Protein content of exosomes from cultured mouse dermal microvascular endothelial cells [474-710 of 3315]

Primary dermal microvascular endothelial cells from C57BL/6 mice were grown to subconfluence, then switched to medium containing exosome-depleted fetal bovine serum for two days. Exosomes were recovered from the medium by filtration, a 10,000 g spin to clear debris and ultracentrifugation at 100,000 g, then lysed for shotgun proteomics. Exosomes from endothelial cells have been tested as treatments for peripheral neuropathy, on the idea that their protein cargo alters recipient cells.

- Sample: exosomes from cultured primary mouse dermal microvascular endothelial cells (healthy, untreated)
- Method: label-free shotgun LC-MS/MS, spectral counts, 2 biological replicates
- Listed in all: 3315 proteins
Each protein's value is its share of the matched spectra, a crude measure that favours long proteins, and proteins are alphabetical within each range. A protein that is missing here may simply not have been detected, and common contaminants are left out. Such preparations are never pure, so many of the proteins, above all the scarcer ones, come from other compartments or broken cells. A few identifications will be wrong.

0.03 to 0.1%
- Acetoacetyl-CoA synthetase (Aacs)	known location: cytoplasm and cytosol
- ATP-binding cassette sub-family E member 1 (Abce1)	known location: cytoplasm and mitochondrion
- ATP-binding cassette sub-family F member 2 (Abcf2)
- Alpha-centractin (Actr1a)	known location: cytoplasm and cytoskeleton
- A-kinase anchor protein 12 (Akap12)	known location: cytoplasm and cytoskeleton
- Ankyrin repeat domain-containing protein 13A (Ankrd13a)	known location: cell membrane and late endosome
- Anthrax toxin receptor 2 (Antxr2)	known location: membrane
- AP-1 complex subunit beta-1 (Ap1b1)	known location: cytoplasmic vesicle and clathrin-coated vesicle membrane
- AP-2 complex subunit alpha-2 (Ap2a2)	known location: cell membrane and membrane
- Adenine phosphoribosyltransferase (Aprt)	known location: cytoplasm
- ADP-ribosylation factor 3 (Arf3/Arf1)	known location: Golgi and cytoplasm
- ADP-ribosylation factor 5 (Arf5)	known location: Golgi and cytoplasm
- ADP-ribosylation factor-like protein 8B (Arl8b)	known location: late endosome membrane and lysosome
- Actin-related protein 2/3 complex subunit 4 (Arpc4)	known location: cytoplasm and cytoskeleton
- Arrestin domain-containing protein 1 (Arrdc1)	known location: cell membrane
- Neutral ceramidase (Asah2)	known location: cell membrane and membrane raft
- Asparagine synthetase [glutamine-hydrolyzing] (Asns)
- Argininosuccinate synthase (Ass1)	known location: cytoplasm and cytosol
- Attractin (Atrn)	known location: cell membrane
- BAR/IMD domain-containing adapter protein 2 (Baiap2)	known location: cytoplasm and membrane
- Bone marrow stromal antigen 2 (Bst2)	known location: Golgi and cell membrane
- eIF5-mimic protein 2 (Bzw1)
- Calcium/calmodulin-dependent protein kinase type II subunit delta (Camk2d)	known location: cell membrane and sarcolemma
- Calpain-1 catalytic subunit (Capn1)	known location: cytoplasm and cell membrane
- Calpain small subunit 1 (Capns1)	known location: cytoplasm and cell membrane
- F-actin-capping protein subunit alpha-1 (Capza1)	known location: cytoplasm and cytoskeleton
- Cysteine--tRNA ligase, cytoplasmic (Cars1)	known location: cytoplasm
- Caveolae-associated protein 1 (Cavin1)	known location: membrane and caveola
- Cyclin-Y (Ccny)	known location: cell membrane
- CD2-associated protein (Cd2ap)	known location: cytoplasm and cytoskeleton
- ADP-ribosyl cyclase/cyclic ADP-ribose hydrolase 1 (Cd38)	known location: membrane
- CD44 antigen (Cd44)	known location: cell membrane and cell projection
- Leukocyte surface antigen CD47 (Cd47)	known location: cell membrane
- CD9 antigen (Cd9)	known location: cell membrane and membrane
- Cell division control protein 42 homolog (Cdc42)	known location: cell membrane and midbody
- Cyclin-dependent kinase 17 (Cdk17)
- Charged multivesicular body protein 5 (Chmp5)	known location: cytoplasm and cytosol
- Cytosolic non-specific dipeptidase (Cndp2)	known location: cytoplasm
- 2',3'-cyclic-nucleotide 3'-phosphodiesterase (Cnp)	known location: membrane and melanosome
- Collagen alpha-1(VIII) chain (Col8a1)	known location: secreted and extracellular space
- Coronin-1B (Coro1b)	known location: cytoplasm and cytoskeleton
- Carboxypeptidase E (Cpe)	known location: cytoplasmic vesicle and secretory vesicle
- Copine-1 (Cpne1)	known location: nucleus and cytoplasm
- Copine-8 (Cpne8)
- Cysteine-rich protein 2 (Crip2)
- Citrate synthase, mitochondrial (Cs)	known location: mitochondrion
- Exportin-2 (Cse1l)	known location: cytoplasm and nucleus
- Casein kinase I isoform gamma-1 (Csnk1g1)	known location: cytoplasm
- Putative hydrolase DDAH2 (Ddah2)	known location: cytoplasm and mitochondrion
- Probable ATP-dependent RNA helicase DDX5 (Ddx5)	known location: nucleus and nucleolus
- ATP-dependent RNA helicase DHX15 (Dhx15)	known location: nucleus and nucleolus
- Protein dispatched homolog 2 (Disp2)	known location: membrane
- Delta-like protein 4 (Dll4)	known location: cell membrane
- Dynein axonemal heavy chain 17 (Dnah17)	known location: cytoplasm and cytoskeleton
- DnaJ homolog subfamily C member 5 (Dnajc5)	known location: cytoplasm and cytosol
- Dynamin-1-like protein (Dnm1l)	known location: cytoplasm and cytosol
- Dystonin (Dst)	known location: cytoplasm and cytoskeleton
- Cytoplasmic dynein 1 light intermediate chain 1 (Dync1li1)	known location: cytoplasm and chromosome
- Proteasome adapter and scaffold protein ECM29 (Ecpas)	known location: endoplasmic reticulum and endosome
- Eukaryotic translation initiation factor 2 subunit 1 (Eif2s1)	known location: cytoplasm and stress granule
- Eukaryotic translation initiation factor 2 subunit 2 (Eif2s2)	known location: cytoplasm and cytosol
- Eukaryotic translation initiation factor 2 subunit 3, X-linked (Eif2s3x/Eif2s3y)	known location: cytoplasm and cytosol
- Eukaryotic translation initiation factor 3 subunit D (Eif3d)	known location: cytoplasm
- Eukaryotic translation initiation factor 3 subunit E (Eif3e)	known location: cytoplasm and nucleus
- Eukaryotic translation initiation factor 3 subunit L (Eif3l)	known location: cytoplasm
- Eukaryotic translation initiation factor 5A-1 (Eif5a)	known location: cytoplasm and nucleus
- Exocyst complex component 2 (Exoc2)	known location: midbody and midbody ring
- Exocyst complex component 5 (Exoc5)	known location: cytoplasm and midbody
- Fatty acid-binding protein, adipocyte (Fabp4)	known location: cytoplasm and nucleus
- Protein FAM171A2 (Fam171a2)	known location: membrane
- Fibrillin-1 (Fbn1)	known location: secreted and extracellular space
- FYVE, RhoGEF and PH domain-containing protein 5 (Fgd5)	known location: cytoplasm and cytoskeleton
- Peptidyl-prolyl cis-trans isomerase FKBP1A (Fkbp1a)	known location: cytoplasm and cytosol
- Peptidyl-prolyl cis-trans isomerase FKBP5 (Fkbp5)	known location: cytoplasm and nucleus
- Leucine-rich repeat transmembrane protein FLRT2 (Flrt2)	known location: cell membrane and endoplasmic reticulum
- Vascular endothelial growth factor receptor 3 (Flt4)	known location: cell membrane and cytoplasm
- FERM domain-containing protein 8 (Frmd8)	known location: cytoplasm and cytosol
- Neutral alpha-glucosidase AB (Ganab)	known location: endoplasmic reticulum and Golgi
- Rab GDP dissociation inhibitor alpha (Gdi1)	known location: cytoplasm and Golgi
- PDZ domain-containing protein GIPC1 (Gipc1)	known location: cytoplasm and membrane
- Lactoylglutathione lyase (Glo1)
- Guanine nucleotide-binding protein G(i) subunit alpha-3 (Gnai3)	known location: cytoplasm and cell membrane
- N-acetylglucosamine-6-sulfatase (Gns)	known location: lysosome
- Retinoic acid-induced protein 3 (Gprc5a)	known location: cell membrane
- HEAT repeat-containing protein 5A (Heatr5a)
- Protein HEG homolog 1 (Heg1)	known location: cell membrane and cell junction
- Heterogeneous nuclear ribonucleoprotein U-like protein 2 (Hnrnpul2)	known location: nucleus
- Heat shock 70 kDa protein 1B (Hspa1b/Hspa1a)	known location: cytoplasm and cytoskeleton
- Heat shock protein 105 kDa (Hsph1)	known location: cytoplasm and nucleus
- E3 ubiquitin-protein ligase HUWE1 (Huwe1)	known location: cytoplasm and nucleus
- Hyaluronidase-2 (Hyal2)	known location: cell membrane
- Insulin-like growth factor-binding protein 3 (Igfbp3)	known location: secreted
- Insulin-like growth factor-binding protein 5 (Igfbp5)	known location: secreted and cytoplasm
- Phosphatidylinositol 3,4,5-trisphosphate 5-phosphatase 1 (Inpp5d)	known location: cytoplasm and cell membrane
- Importin-7 (Ipo7)	known location: cytoplasm and nucleus
- Importin-9 (Ipo9)	known location: cytoplasm and nucleus
- E3 ubiquitin-protein ligase Itchy (Itch)	known location: cell membrane and cytoplasm
- T-cell immunomodulatory protein (Itfg1)	known location: secreted and membrane
- Integral membrane protein 2B (Itm2b)	known location: Golgi and cell membrane
- Junctional adhesion molecule B (Jam2)	known location: cell membrane and cell junction
- Laminin subunit alpha-2 (Lama2)	known location: secreted and extracellular space
- Laminin subunit alpha-4 (Lama4)	known location: secreted and extracellular space
- LIM and SH3 domain protein 1 (Lasp1)	known location: cytoplasm and cell cortex
- Galectin-3-binding protein (Lgals3bp)	known location: secreted and extracellular space
- Galectin-9 (Lgals9)	known location: cytoplasm and nucleus
- Low-density lipoprotein receptor-related protein 1B (Lrp1b)	known location: membrane
- Leukotriene A-4 hydrolase (Lta4h)	known location: cytoplasm
- Lymphatic vessel endothelial hyaluronic acid receptor 1 (Lyve1)	known location: membrane
- Alpha-mannosidase 2 (Man2a1)	known location: Golgi
- Myristoylated alanine-rich C-kinase substrate (Marcks)	known location: cell membrane and cytoplasm
- Malate dehydrogenase, cytoplasmic (Mdh1)	known location: cytoplasm and cytosol
- Malate dehydrogenase, mitochondrial (Mdh2)	known location: mitochondrion
- NADP-dependent malic enzyme (Me1)	known location: cytoplasm
- E3 ubiquitin-protein ligase MGRN1 (Mgrn1)	known location: early endosome and cytoplasm
- S-methyl-5'-thioadenosine phosphorylase (Mtap)	known location: cytoplasm and nucleus
- C-1-tetrahydrofolate synthase, cytoplasmic (Mthfd1)	known location: cytoplasm
- Multivesicular body subunit 12A (Mvb12a)	known location: cytoplasm and cytoskeleton
- Myosin regulatory light chain 12B (Myl12b)
- Neurofibromin (Nf1)	known location: nucleus and nucleolus
- Nucleoside diphosphate kinase B (Nme2)	known location: cytoplasm and cell projection
- Neurogenic locus notch homolog protein 2 (Notch2)	known location: cell membrane and nucleus
- Puromycin-sensitive aminopeptidase (Npepps)	known location: cytoplasm and cytosol
- Nucleophosmin (Npm1)	known location: nucleus and nucleolus
- Neuroplastin (Nptn)	known location: cell membrane and postsynaptic density
- Neuronal pentraxin-1 (Nptx1)	known location: secreted and cytoplasmic vesicle
- Nardilysin (Nrdc)	known location: mitochondrion and cell projection
- Neuropilin-1 (Nrp1)	known location: mitochondrion and cell membrane
- Obscurin (Obscn)	known location: cytoplasm and myofibril
- Obg-like ATPase 1 (Ola1)	known location: cytoplasm and nucleus
- Otogelin-like protein (Otogl)	known location: secreted
- Ubiquitin thioesterase OTUB1 (Otub1)	known location: cytoplasm
- P2X purinoceptor 7 (P2rx7)	known location: cell membrane
- Protein disulfide-isomerase (P4hb)	known location: endoplasmic reticulum and melanosome
- Proliferation-associated protein 2G4 (Pa2g4)	known location: cytoplasm and nucleus
- Protein kinase C and casein kinase II substrate protein 3 (Pacsin3)	known location: cytoplasm and cell membrane
- Platelet-activating factor acetylhydrolase IB subunit beta (Pafah1b1)	known location: cytoplasm and cytoskeleton
- Poly(rC)-binding protein 1 (Pcbp1)	known location: nucleus and cytoplasm
- Poly(rC)-binding protein 2 (Pcbp2)	known location: nucleus and cytoplasm
- Proprotein convertase subtilisin/kexin type 5 (Pcsk5)	known location: secreted and endomembrane system
- Programmed cell death protein 6 (Pdcd6)	known location: endoplasmic reticulum and cytoplasmic vesicle
- Platelet endothelial aggregation receptor 1 (Pear1)	known location: cell membrane and cell projection
- Phosphatidylethanolamine-binding protein 1 (Pebp1)	known location: cytoplasm
- 6-phosphogluconate dehydrogenase, decarboxylating (Pgd)	known location: cytoplasm
- Phosphatidylinositol transfer protein alpha isoform (Pitpna)	known location: cytoplasm and nucleus
- 1-phosphatidylinositol 4,5-bisphosphate phosphodiesterase gamma-1 (Plcg1)	known location: cell projection and lamellipodium
- 5'-3' exonuclease PLD3 (Pld3)	known location: endoplasmic reticulum and lysosome
- Phospholipid phosphatase 3 (Plpp3)	known location: cell membrane and basolateral cell membrane
- Podocalyxin (Podxl)	known location: apical cell membrane and cell projection
- Peptidyl-prolyl cis-trans isomerase D (Ppid)	known location: cytoplasm and nucleus
- Peroxiredoxin-2 (Prdx2)	known location: cytoplasm
- cAMP-dependent protein kinase type I-alpha regulatory subunit (Prkar1a)	known location: cell membrane
- Prosaposin (Psap)	known location: secreted and lysosome
- 26S proteasome regulatory subunit 8 (Psmc5)	known location: cytoplasm and nucleus
- 26S proteasome regulatory subunit 10B (Psmc6)	known location: cytoplasm and nucleus
- 26S proteasome non-ATPase regulatory subunit 11 (Psmd11)
- 26S proteasome non-ATPase regulatory subunit 12 (Psmd12)
- 26S proteasome non-ATPase regulatory subunit 2 (Psmd2)
- 26S proteasome non-ATPase regulatory subunit 3 (Psmd3)
- Tyrosine-protein phosphatase non-receptor type 23 (Ptpn23)	known location: nucleus and cytoplasm
- Receptor-type tyrosine-protein phosphatase gamma (Ptprg)	known location: membrane
- Receptor-type tyrosine-protein phosphatase mu (Ptprm)	known location: cell membrane
- Receptor-type tyrosine-protein phosphatase S (Ptprs)	known location: cell membrane and cell projection
- Pituitary tumor-transforming gene 1 protein-interacting protein (Pttg1ip)	known location: cell membrane and cytoplasm
- Paxillin (Pxn)	known location: cytoplasm and cytoskeleton
- Glycogen phosphorylase, brain form (Pygb)
- Ras-related protein Rab-10 (Rab10)	known location: cytoplasmic vesicle membrane and Golgi
- Rab11 family-interacting protein 5 (Rab11fip5)	known location: cytoplasm and recycling endosome membrane
- Ras-related protein Rab-12 (Rab12)	known location: recycling endosome membrane and lysosome
- Ras-related protein Rab-18 (Rab18)	known location: endoplasmic reticulum and Golgi
- Ras-related protein Rab-21 (Rab21)	known location: endoplasmic reticulum and Golgi
- Ras-related protein Rab-31 (Rab31)	known location: early endosome and Golgi
- Ras-related protein Rab-5A (Rab5a)	known location: cell membrane and early endosome membrane
- Ras-related protein Rab-8A (Rab8a)	known location: cell membrane and Golgi
- Ras-related protein Rab-8B (Rab8b)	known location: cell membrane and cytoplasmic vesicle
- Rab GTPase-activating protein 1 (Rabgap1)	known location: cytoplasm and cytosol
- Ras-related protein Rap-2b (Rap2b)	known location: recycling endosome membrane
- Ras-related protein Rap-2c (Rap2c)	known location: cytoplasm and recycling endosome membrane
- Ras GTPase-activating protein 3 (Rasa3)
- Raftlin (Rftn1)	known location: cell membrane and cytoplasm
- GTP-binding protein Rheb (Rheb)	known location: endomembrane system and lysosome
- Rho family-interacting cell polarization regulator 1 (Ripor1)	known location: cytoplasm and Golgi
- Ribonuclease inhibitor (Rnh1)	known location: cytoplasm and nucleus
- Protein XRP2 (Rp2)	known location: cell membrane and cell projection
- Large ribosomal subunit protein uL1 (Rpl10a)	known location: cytoplasm
- Large ribosomal subunit protein eL13 (Rpl13)	known location: cytoplasm
- Large ribosomal subunit protein eL15 (Rpl15)	known location: cytoplasm
- Large ribosomal subunit protein uL22 (Rpl17)	known location: cytoplasm
- Large ribosomal subunit protein eL20 (Rpl18a)	known location: cytoplasm
- Large ribosomal subunit protein uL14 (Rpl23)	known location: cytoplasm
- Large ribosomal subunit protein eL27 (Rpl27)	known location: cytoplasm and cytosol
- Large ribosomal subunit protein eL28 (Rpl28)	known location: cytoplasm
- Large ribosomal subunit protein eL30 (Rpl30)	known location: cytoplasm
- Large ribosomal subunit protein uL2 (Rpl8)	known location: cytoplasm
- Large ribosomal subunit protein uL6 (Rpl9)	known location: cytoplasm
- Small ribosomal subunit protein uS17 (Rps11)	known location: cytoplasm and nucleus
- Small ribosomal subunit protein uS8 (Rps15a)	known location: cytoplasm and nucleus
- Ras suppressor protein 1 (Rsu1)
- RNA-splicing ligase RtcB homolog (Rtcb)	known location: nucleus and cytoplasm
- RuvB-like 1 (Ruvbl1)	known location: nucleus and nucleoplasm
- Sphingosine 1-phosphate receptor 1 (S1pr1)	known location: cell membrane and endosome
- Protein transport protein Sec23A (Sec23a)	known location: cytoplasmic vesicle and copii-coated vesicle membrane
- Septin-11 (Septin11)	known location: cytoplasm and cytoskeleton
- SH3 domain-containing kinase-binding protein 1 (Sh3kbp1)	known location: cytoplasm and cytoskeleton
- Monocarboxylate transporter 1 (Slc16a1)	known location: cell membrane and basolateral cell membrane
- ADP/ATP translocase 1 (Slc25a4)	known location: mitochondrion and membrane
- Zinc transporter ZIP10 (Slc39a10)	known location: cell membrane and apical cell membrane
- U5 small nuclear ribonucleoprotein 200 kDa helicase (Snrnp200)	known location: nucleus
- Beta-2-syntrophin (Sntb2)	known location: membrane and cytoplasmic vesicle
- Sorting nexin-3 (Snx3)	known location: early endosome and cytoplasmic vesicle
- Sorcin (Sri)	known location: cytoplasm and sarcoplasmic reticulum membrane
- Lupus La protein homolog (Ssb)	known location: nucleus
- FACT complex subunit SSRP1 (Ssrp1)	known location: nucleus and chromosome
- Signal transducing adapter molecule 1 (Stam)	known location: cytoplasm and early endosome membrane
- StAR-related lipid transfer protein 9 (Stard9)	known location: cytoplasm and cytoskeleton
- Switch-associated protein 70 (Swap70)	known location: cytoplasm and cell membrane
- Heterogeneous nuclear ribonucleoprotein Q (Syncrip)	known location: nucleus and nucleoplasm
- Nesprin-2 (Syne2)	known location: nucleus and sarcoplasmic reticulum membrane
- Transgelin-2 (Tagln2)
- Transforming growth factor beta-1 proprotein (Tgfb1)	known location: secreted and extracellular space
- Tight junction protein 1 (Tjp1)	known location: cell membrane and cell junction
- Tight junction protein 2 (Tjp2)	known location: cell junction and adherens junction
- Transmembrane protein 51 (Tmem51)	known location: membrane
- Toll-interacting protein (Tollip)	known location: cytoplasm and endosome
- DNA topoisomerase 2-beta (Top2b)	known location: nucleus and nucleolus
- Trophoblast glycoprotein (Tpbg)	known location: cell membrane
- Tripeptidyl-peptidase 2 (Tpp2)	known location: cytoplasm and nucleus
- Transient receptor potential cation channel subfamily V member 4 (Trpv4)	known location: cell membrane and apical cell membrane
- Twinfilin-1 (Twf1)	known location: cytoplasm and cytoskeleton
- Thioredoxin reductase 1, cytoplasmic (Txnrd1)	known location: cytoplasm
- Vasodilator-stimulated phosphoprotein (Vasp)	known location: cytoplasm and cytoskeleton
- Vacuolar protein sorting-associated protein 29 (Vps29)	known location: cytoplasm and membrane
- Vacuolar protein sorting-associated protein VTA1 homolog (Vta1)	known location: cytoplasm and endosome membrane
- Tryptophan--tRNA ligase, cytoplasmic (Wars1)	known location: cytoplasm
- NEDD4-like E3 ubiquitin-protein ligase WWP1 (Wwp1)	known location: cytoplasm and cell membrane
- Synaptobrevin homolog YKT6 (Ykt6)	known location: cytoplasm and cytosol
- 14-3-3 protein beta/alpha (Ywhab)	known location: cytoplasm and melanosome
- Zinc finger protein 292 (Zfp292)	known location: nucleus